DCP1A – 5'-(N(7)-methylguanosine 5'-triphospho)-[mRNA] hydrolase in Gallus gallus

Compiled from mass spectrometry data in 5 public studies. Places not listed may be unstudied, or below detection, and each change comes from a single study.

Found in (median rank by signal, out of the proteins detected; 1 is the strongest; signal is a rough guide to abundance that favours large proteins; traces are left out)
* midbrain: no. 3500 of 5800 (1 study)
* bursa of Fabricius (Gallus gallus with Reticuloendotheliosis virus): no. 3500 of 5600 (1 study)
* DT40 cells: no. 4000 of 6100 (1 study)
* brain: no. 4300 of 6300 (1 study)

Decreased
* chondrogenic micromass cultures from chicken embryonic limb bud chondroprogenitor cells; day 6 vs day 1 of chondrogenic culture: 2.2× (n=3)